AQP4, Aquaporin-4 in Macaca mulatta

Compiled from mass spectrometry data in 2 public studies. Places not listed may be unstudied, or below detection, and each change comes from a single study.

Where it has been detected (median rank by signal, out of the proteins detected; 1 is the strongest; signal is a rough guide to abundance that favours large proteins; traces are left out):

  hypothalamus	#370 of 6100 (1 study)
  hippocampus	#620 of 5800 (1 study)
  supramarginal gyrus	#950 of 6200 (1 study)
  superior temporal gyrus	#980 of 6000 (1 study)
  frontal pole	#1200 of 6000 (1 study)
  dorsolateral prefrontal cortex	#740 of 1100 (1 study)
  lung	#3500 of 6200 (1 study)